Title: NFYB2 Nuclear transcription factor Y subunit B-2, Oryza sativa

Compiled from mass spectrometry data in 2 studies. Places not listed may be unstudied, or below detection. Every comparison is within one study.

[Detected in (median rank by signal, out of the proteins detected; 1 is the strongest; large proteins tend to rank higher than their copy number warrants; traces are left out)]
* leaf (Oryza sativa with Magnaporthe oryzae)  rank 1200 of 2300 (1 study)
* shoot (Oryza sativa with Rhizoctonia solani)  rank 2500 of 4300 (1 study)
* shoot  rank 2500 of 4300 (1 study)